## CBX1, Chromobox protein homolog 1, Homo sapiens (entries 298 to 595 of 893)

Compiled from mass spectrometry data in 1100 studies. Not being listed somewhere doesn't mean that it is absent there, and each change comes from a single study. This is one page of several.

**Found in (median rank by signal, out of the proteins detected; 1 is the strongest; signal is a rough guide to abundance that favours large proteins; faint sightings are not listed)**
liver metastasis | no. 1900 of 7000 (1 study)
H9 embryonic stem cells | no. 1500 of 4600 (1 study)
adipose-derived stem cells | no. 1300 of 3100 (1 study)
RKO cells | no. 1700 of 5200 (9 studies, middle half 1500 to 2300)
myotubes | no. 1600 of 4800 (1 study)
MO3.13 cells | no. 980 of 1800 (2 studies, 910 to 1100)
KMS-34 cells | no. 1600 of 4700 (1 study)
granulosa cells | no. 1600 of 5200 (2 studies, 1600 to 1700)
pancreatic duct-like organoids | no. 1700 of 5200 (2 studies, 1100 to 2200)
NCI-H1650 cells | no. 1300 of 3300 (1 study)
EOL-1 cells | no. 1800 of 5900 (1 study)
intrahepatic cholangiocarcinoma cell lines | no. 1200 of 2700 (1 study)
cerebral cortex | no. 1700 of 5600 (3 studies, 520 to 2600)
COR-L24 cells | no. 2100 of 8500 (1 study)
endometrium | no. 1500 of 4000 (1 study)
PL-21 cells | no. 1800 of 5700 (1 study)
peripheral blood leukocytes | no. 1500 of 4100 (1 study)
ChiPS4 cells | no. 1400 of 3900 (1 study)
kidney tubular epithelial cells | no. 2200 of 9200 (1 study)
QH cells | no. 1400 of 3500 (1 study)
trophoblast stem cells | no. 1700 of 5200 (2 studies, 1600 to 1800)
VM-Cub-1 cells | no. 1200 of 2400 (1 study)
H460 cells | no. 1600 of 4800 (2 studies, 780 to 2500)
PNT1A cells | no. 1700 of 5300 (1 study)
OMM2.5 cells | no. 1400 of 3400 (1 study)
A549-ACE2 cells (Homo sapiens with Severe acute respiratory syndrome-related coronavirus) | no. 1800 of 5700 (1 study)
LS174T cells | no. 1600 of 4700 (2 studies, 1300 to 2000)
MAST109 cells | no. 2200 of 8700 (1 study)
RPMI-8226 cells | no. 1900 of 6200 (2 studies, 1700 to 2000)
skin fibroblasts | no. 1600 of 4500 (5 studies, 900 to 3000)
BT-549 cells | no. 2000 of 7000 (3 studies, 1200 to 2200)
A-498 cells | no. 1800 of 5300 (2 studies, 1400 to 2100)
KYSE-270 cells | no. 2200 of 8300 (1 study)
MM.1S cells | no. 1800 of 5600 (8 studies, middle half 1500 to 2600)
LN-229 cells | no. 1300 of 2900 (1 study)
cardiac microtissues | no. 1300 of 2800 (1 study)
SIG-M5 cells | no. 1900 of 5800 (1 study)
ACHN cells | no. 1400 of 3400 (1 study)
T cells | no. 1400 of 3300 (6 studies, 560 to 2600)
Expi293F cells | no. 1400 of 3400 (1 study)
pheochromocytoma cells | no. 1500 of 3600 (1 study)
DKFZ-BT40 cells | no. 1800 of 5600 (1 study)
293T cells | no. 1800 of 5400 (2 studies, 1600 to 2000)
GSC456 glioblastoma stem cells | no. 2000 of 7000 (1 study)
lung | no. 1900 of 5800 (5 studies, 1500 to 2800)
A549 cells (Homo sapiens with Influenza B virus) | no. 1800 of 5300 (1 study)
cultured breast cell line | no. 2000 of 6900 (1 study)
iPSC-derived astrocytes | no. 2000 of 6800 (4 studies, 1700 to 3800)
K562 cells | no. 1900 of 6200 (19 studies, middle half 1200 to 2400)
HEK293T cells (Homo sapiens with Severe acute respiratory syndrome coronavirus 2) | no. 1800 of 5200 (1 study)
T47D cells | no. 1600 of 4300 (8 studies, middle half 1300 to 1900)
OCI-AML3 cells | no. 1600 of 4300 (3 studies, 750 to 2100)
placenta | no. 1200 of 2500 (1 study)
UT-7 cells | no. 1900 of 5900 (1 study)
meningioma | no. 1200 of 2100 (1 study)
KBM-7 cells | no. 2200 of 7500 (1 study)
22Rv1 cells | no. 1800 of 5100 (8 studies, middle half 1100 to 2700)
neutrophils | no. 1400 of 3100 (4 studies, 740 to 1600)
colorectal tumor | no. 2000 of 6600 (2 studies, 1900 to 2200)
glioblastoma cells | no. 1800 of 5400 (4 studies, 1500 to 2700)
SU.86.86 cells | no. 2200 of 7900 (1 study)
ECRF24 cells | no. 1400 of 3300 (1 study)
RD cells | no. 2200 of 7700 (2 studies, 1900 to 2500)
LNCaP cells | no. 1800 of 5000 (8 studies, middle half 1400 to 2400)
A549-ACE2 cells | no. 1900 of 5700 (3 studies, 1500 to 4200)
SaOS-2 cells | no. 1900 of 5400 (2 studies, 360 to 3400)
prostate cancer organoids | no. 2100 of 7100 (1 study)
THP-1 cells | no. 1800 of 5100 (15 studies, middle half 1400 to 2000)
SK-BR-3 cells | no. 1700 of 4500 (2 studies, 1200 to 2200)
HL-60 cells | no. 1900 of 5500 (4 studies, 1000 to 2800)
HFFF-TERT fibroblasts (Homo sapiens with Human betaherpesvirus 5) | no. 2100 of 7000 (2 studies, 1800 to 2500)
MelJuSo cells | no. 1800 of 5000 (2 studies, 1700 to 1900)
intermediate monocytes | no. 1600 of 4100 (1 study)
LM2 cells | no. 2200 of 7400 (1 study)
AMO-1 cells | no. 1600 of 3900 (2 studies)
umbilical vein endothelial cells | no. 1900 of 5600 (4 studies, 780 to 2700)
AML cells | no. 2000 of 5800 (4 studies, 660 to 2700)
SGBS preadipocytes | no. 1300 of 2600 (1 study)
SK-MEL-239 cells | no. 1800 of 4700 (1 study)
HSC-6 cells | no. 1500 of 3200 (1 study)
CHLA-266 cells | no. 1400 of 2700 (1 study)
BT-20 cells | no. 2300 of 8100 (1 study)
OE33 cells | no. 1600 of 3700 (1 study)
LNCaP AI cells | no. 2100 of 6700 (1 study)
hepatic progenitor cells | no. 1500 of 3400 (1 study)
HaCaT cells | no. 2100 of 6600 (5 studies, 900 to 2400)
NCI-H2030 cells | no. 1900 of 5600 (2 studies, 910 to 3000)
gingiva | no. 980 of 1400 (1 study)
prefrontal cortex | no. 1900 of 5100 (2 studies, 1100 to 2600)
CD8+ T cell clones | no. 1400 of 2800 (1 study)
kidney cortex | no. 2100 of 6200 (1 study)
451Lu cells | no. 1600 of 4000 (1 study)
H1944 cells | no. 1400 of 2700 (1 study)
outer annulus fibrosus | no. 1000 of 1500 (1 study)
urothelial cells (Homo sapiens with BK polyomavirus) | no. 2300 of 7500 (1 study)
MRC-5 cells | no. 2000 of 5900 (1 study)
fibroblasts (Homo sapiens with Human betaherpesvirus 5) | no. 2200 of 6900 (1 study)
MOLM-13 cells | no. 2300 of 7600 (2 studies)
MOLT-4 cells | no. 2000 of 5600 (2 studies, 1900 to 2000)
urothelial cells | no. 2300 of 7500 (1 study)
differentiated neurons | no. 1500 of 3200 (1 study)
SNU-C5 cells (Homo sapiens with Escherichia coli) | no. 2500 of 9100 (1 study)
Kasumi-1 cells | no. 1900 of 5200 (2 studies, 1600 to 2200)
kidney | no. 1400 of 3000 (3 studies, 1400 to 2000)
chronic lymphocytic leukemia cells | no. 1600 of 3800 (3 studies, 840 to 1800)
HepG2 cells | no. 2100 of 6000 (20 studies, middle half 1500 to 2600)
A431/CCKBR cells | no. 1600 of 3500 (1 study)
CD34+ hematopoietic stem/progenitor cells | no. 2200 of 7000 (1 study)
dental pulp stem cells | no. 1800 of 4400 (1 study)
ovarian clear cell carcinoma cells | no. 2100 of 6100 (1 study)
visceral adipose tissue | no. 1100 of 1600 (1 study)
SNU-C5 cells | no. 2400 of 8000 (1 study)
thoracic aorta | no. 2200 of 6800 (1 study)
LNCaP-abl cells | no. 1200 of 1900 (1 study)
pancreatic islets | no. 1900 of 4700 (3 studies, 860 to 2700)
germinal vesicle oocytes | no. 2100 of 6000 (1 study)
PLB-985 cells | no. 2100 of 5900 (1 study)
low-grade serous ovarian carcinoma cell lines | no. 2000 of 5500 (1 study)
fibroblasts | no. 2100 of 5700 (6 studies, 660 to 3100)
SW48 cells | no. 1600 of 3400 (1 study)
Mono-Mac-6 cells | no. 2100 of 6000 (1 study)
hematopoietic stem cells | no. 1600 of 3500 (1 study)
WPMY-1 cells | no. 1500 of 3100 (1 study)
medulloblastoma tumor | no. 2500 of 8300 (1 study)
craniopharyngioma | no. 1700 of 3600 (1 study)
MV4-11 cells | no. 2200 of 6000 (5 studies, 1200 to 3800)
KG-1 cells | no. 2200 of 6000 (1 study)
white matter | no. 2000 of 5200 (2 studies, 1400 to 2700)
UM-UC-3 cells | no. 1800 of 4100 (2 studies, 1400 to 2200)
MCF7 and T47D cells | no. 2400 of 7400 (1 study)
HMEC-1 cells | no. 1600 of 3300 (1 study)
skin | no. 1900 of 4300 (4 studies, 1100 to 3700)
SF188 cells | no. 1500 of 2800 (1 study)
SCC-25 cells | no. 1600 of 3300 (1 study)
A375 cells | no. 2200 of 5900 (14 studies, middle half 1500 to 3100)
choroid plexus organoids | no. 2200 of 6300 (1 study)
meibomian gland carcinoma cells | no. 1700 of 3800 (1 study)
blood neutrophils | no. 1800 of 4000 (6 studies, 1300 to 2100)
renal proximal tubular epithelial cells | no. 2500 of 7500 (1 study)
lymphoblastoid cells | no. 1500 of 2700 (1 study)
Huh7 cells (Homo sapiens with SARS coronavirus) | no. 2300 of 6500 (1 study)
HepAD38 cells | no. 1900 of 4400 (1 study)
MRC-5 cells (Homo sapiens with Simian adenovirus Y25 with Severe acute respiratory syndrome coronavirus 2) | no. 2200 of 5900 (1 study)
SKM-1 cells | no. 2200 of 6000 (1 study)
pancreatic tumor | no. 2600 of 8200 (2 studies, 2000 to 3200)
SCaBER cells | no. 2100 of 5400 (1 study)
bronchoalveolar lavage fluid | no. 1300 of 2000 (1 study)
H1688 cells | no. 1300 of 2200 (1 study)
N/TERT-1 keratinocytes | no. 2400 of 6900 (1 study)
GAMG cells | no. 2400 of 7000 (2 studies, 1600 to 3200)
stem cell-derived islets | no. 2000 of 4700 (1 study)
2102Ep cells | no. 1600 of 3200 (1 study)
tumor pericytes | no. 2200 of 5600 (1 study)
AC16 cells | no. 2300 of 6500 (2 studies, 1700 to 3000)
CHME3 cells | no. 1800 of 3800 (1 study)
thyroid | no. 1300 of 1900 (1 study)
THP-1 macrophages | no. 2100 of 5200 (8 studies, middle half 1400 to 2200)
iPSC-derived macrophages | no. 2000 of 4500 (4 studies, 960 to 2400)
SW480 and SW620 cells | no. 1800 of 3700 (1 study)
glioma stem cells | no. 2500 of 7000 (3 studies, 1600 to 3000)
A673 cells | no. 2300 of 5900 (2 studies, 1800 to 2700)
JJN-3 cells | no. 2700 of 8400 (1 study)
iPSC-derived cardioids | no. 2000 of 4600 (1 study)
bone marrow plasma cells | no. 1900 of 3900 (1 study)
DKFZ-BT66 cells | no. 2300 of 5700 (1 study)
NT2-D1 cells | no. 2100 of 4800 (1 study)
renal proximal tubular epithelial cells (Homo sapiens with BK polyomavirus) | no. 2600 of 7500 (1 study)
paraganglioma | no. 1800 of 3500 (1 study)
ovarian tumor | no. 2600 of 7300 (3 studies, 1600 to 2900)
heart | no. 1600 of 2800 (1 study)
CuFi-5 cells | no. 1800 of 3700 (1 study)
dermal microvascular endothelial cells | no. 2500 of 6700 (2 studies, 1400 to 3500)
KGN cells | no. 1900 of 4100 (3 studies, 1700 to 2200)
DLD-1 cells | no. 1900 of 3800 (7 studies, 720 to 3900)
JeKo-1 cells | no. 2300 of 5500 (1 study)
SET-2 cells | no. 2300 of 5900 (1 study)
induced hepatocytes | no. 2300 of 5900 (1 study)
Mast97 cells | no. 2900 of 8700 (1 study)
ML-2 cells | no. 2300 of 5800 (1 study)
OE19 cells | no. 1800 of 3200 (1 study)
esophagus | no. 2100 of 4600 (4 studies, 1500 to 2800)
differentiated neural progenitor cells | no. 2400 of 5900 (1 study)
Capan-2 cells | no. 1800 of 3600 (2 studies, 1400 to 2300)
GP2d cells | no. 2400 of 6200 (1 study)
SUIT-2 cells | no. 1600 of 2500 (1 study)
monocyte-derived macrophages | no. 2400 of 5700 (4 studies, 1500 to 3100)
HEL92.1.7 cells | no. 2400 of 5800 (1 study)
CFPAC-1 cells | no. 1400 of 2100 (1 study)
ovarian carcinoma | no. 2100 of 4400 (1 study)
MM6 cells | no. 2400 of 5900 (1 study)
OCI-AML5 cells | no. 2400 of 5900 (1 study)
brain microvascular endothelial cells | no. 2200 of 4900 (5 studies, 1300 to 2300)
synovial fibroblasts | no. 2000 of 4100 (2 studies, 610 to 3400)
neuroepithelial stem cells | no. 1800 of 3200 (1 study)
U-87 MG cells | no. 2800 of 7900 (2 studies, 2400 to 3200)
PL45 cells | no. 1600 of 2500 (1 study)
bone marrow stromal stem cells | no. 1900 of 3700 (1 study)
triple-negative breast cancer cells | no. 1500 of 2300 (1 study)
Huh1 cells | no. 2400 of 5900 (2 studies, 2300 to 2600)
BT-474 cells | no. 2400 of 5800 (4 studies, 1100 to 3300)
head and neck squamous cell carcinoma tumor | no. 3100 of 9200 (1 study)
coronary artery endothelial cells | no. 2200 of 4700 (3 studies, 1600 to 3000)
macrophages | no. 2000 of 3900 (1 study)
B cells | no. 2100 of 4400 (2 studies, 420 to 3800)
KM12L4a cells | no. 2400 of 5600 (1 study)
ileum | no. 1900 of 3500 (1 study)
HSMM-C3 cells | no. 2100 of 4100 (1 study)
BJ-5ta cells | no. 2600 of 6400 (1 study)
MCF10A cells | no. 2600 of 6300 (7 studies, 860 to 3800)
Caki-2 cells | no. 1900 of 3300 (1 study)
colon mucosa | no. 2100 of 4200 (3 studies, 2100 to 2600)
HPAF-II cells | no. 2300 of 4900 (1 study)
SeAx cells | no. 1900 of 3500 (1 study)
SD-1 cells | no. 2500 of 5700 (1 study)
KG-1a cells | no. 2500 of 6000 (1 study)
RS4;11 cells | no. 2500 of 5800 (1 study)
fibroblastic foci | no. 1700 of 2700 (1 study)
HPDE cells | no. 1700 of 2500 (1 study)
stem cell-derived cardiomyocyte aggregates | no. 2100 of 4000 (1 study)
dorsolateral prefrontal cortex | no. 1800 of 2800 (1 study)
EGI-1 cells | no. 2500 of 5800 (1 study)
TT cells | no. 3000 of 8100 (1 study)
hippocampus | no. 2200 of 4500 (2 studies, 2000 to 2400)
RPTEC/TERT1 cells | no. 1900 of 3300 (2 studies, 1700 to 2100)
pancreatic β-like cell spheroids | no. 1600 of 2400 (1 study)
anterior lens capsule | no. 2500 of 5500 (1 study)
SK-MEL-28 cells | no. 2800 of 7000 (2 studies, 2100 to 3500)
prostate | no. 1700 of 2500 (3 studies, 1700 to 2400)
RPE1 cells | no. 2400 of 5100 (2 studies, 1600 to 3200)
bladder cancer cell lines | no. 2300 of 4900 (1 study)
premotor cortex | no. 2000 of 3700 (1 study)
MDA-MB-231-LM2 cells | no. 2500 of 5600 (1 study)
intestinal epithelial cell monolayers | no. 2500 of 5500 (1 study)
exocrine pancreas | no. 2600 of 5800 (2 studies, 1500 to 3600)
lung adenocarcinoma cells | no. 2900 of 7100 (2 studies, 1000 to 4700)
cytotrophoblast progenitor cells | no. 1800 of 2900 (1 study)
CD4+ CAR-T cells | no. 2400 of 5100 (1 study)
HD-MB03 cells | no. 2200 of 4300 (2 studies, 2000 to 2400)
MDA-MB-468 cells | no. 2700 of 6200 (4 studies, 1400 to 3800)
NB4 cells | no. 2400 of 4900 (2 studies, 2400 to 2500)
exocrine pancreas parenchyma | no. 2700 of 5900 (1 study)
KCNR cells | no. 3200 of 8700 (1 study)
SUM159PT cells | no. 2600 of 5600 (4 studies, 2500 to 3400)
U1 cells (Homo sapiens with Human immunodeficiency virus 1) | no. 2800 of 6400 (1 study)
colon submucosa/wall | no. 1900 of 3000 (1 study)
circulating osteoprogenitor cells | no. 1900 of 2900 (1 study)
brainstem | no. 2200 of 4000 (1 study)
interventricular septum | no. 2600 of 5400 (1 study)
Ramos cells | no. 2900 of 6600 (3 studies, 1400 to 4000)
cervical squamous cell carcinoma cells | no. 2800 of 6300 (1 study)
1321N1 cells | no. 3700 of 11000 (1 study)
lung tumor | no. 2900 of 6600 (3 studies, 2800 to 3800)
diffuse intrinsic pontine glioma cells | no. 2000 of 3300 (1 study)
T2 cells | no. 2400 of 4700 (1 study)
SW1463 cells | no. 3300 of 8600 (1 study)
monocyte-derived mature dendritic cells (Homo sapiens with Human alphaherpesvirus 2) | no. 2200 of 3900 (1 study)
cancer cell lines | no. 3000 of 6900 (2 studies, 2200 to 3700)
liver | no. 2700 of 5400 (6 studies, 2400 to 4100)
coronary artery smooth muscle cells | no. 2200 of 3600 (2 studies, 2000 to 2300)
mesenchymal stem cells | no. 3000 of 6900 (2 studies, 2200 to 3800)
CD8+ CAR-T cells | no. 2900 of 6400 (1 study)
OECM-1 cells | no. 3000 of 6700 (1 study)
low-density neutrophils | no. 2000 of 3100 (1 study)
THP-1 macrophages (Homo sapiens with Vaccinia virus) | no. 3100 of 7200 (1 study)
monocyte-derived mature dendritic cells (Homo sapiens with Human alphaherpesvirus 1) | no. 2300 of 3900 (1 study)
bronchial epithelial cells | no. 2500 of 4600 (2 studies, 2100 to 2900)
LS180 cells | no. 3800 of 11000 (1 study)
enteroids | no. 2900 of 6300 (1 study)
high-grade glioma | no. 2500 of 4600 (1 study)
A375R cells | no. 2800 of 5600 (1 study)
RH36 cells | no. 2400 of 4300 (1 study)
HCC1937 cells | no. 2400 of 4100 (1 study)
keratinocytes | no. 2300 of 4000 (5 studies, 1500 to 2900)
nasal epithelium ALI culture | no. 2400 of 4300 (1 study)
pancreas | no. 2900 of 6300 (2 studies, 1900 to 4000)
NCI-H929 cells | no. 3400 of 8500 (1 study)
myoblasts (Homo sapiens with Zika virus) | no. 2100 of 3300 (1 study)
bronchial epithelial cells (Homo sapiens with Severe acute respiratory syndrome coronavirus 2) | no. 2700 of 5400 (1 study)
monocyte-derived mature dendritic cells | no. 2300 of 3900 (1 study)
cultured cancer cells | no. 3400 of 8300 (1 study)
NCI-H1568 cells | no. 3200 of 7200 (1 study)
U937 cells | no. 2900 of 5800 (5 studies, 800 to 3200)
nasal epithelium ALI culture (Homo sapiens with Severe acute respiratory syndrome coronavirus 2) | no. 2500 of 4300 (1 study)
WM239A cells | no. 3200 of 7200 (1 study)
femoral artery | no. 2300 of 3600 (1 study)
C3A cells | no. 2300 of 3400 (1 study)
synovial membrane | no. 3200 of 7000 (1 study)
SK-HEP-1 cells | no. 2300 of 3600 (1 study)
myoblasts | no. 2300 of 3400 (1 study)
melanoma | no. 3300 of 7300 (3 studies, 2600 to 4800)
iPSC-derived microglia | no. 3200 of 6700 (2 studies, 2500 to 3900)
colon | no. 2600 of 4400 (3 studies, 2400 to 2700)
jejunal enterocytes | no. 3100 of 6200 (1 study)
pancreatic cancer cells | no. 3100 of 6300 (3 studies, 1600 to 3700)
LS1034 cells | no. 3500 of 7900 (1 study)
N/TERT keratinocytes | no. 2700 of 4700 (1 study)
dentate gyrus | no. 2700 of 4900 (1 study)
MD55A3 cells | no. 3500 of 7700 (1 study)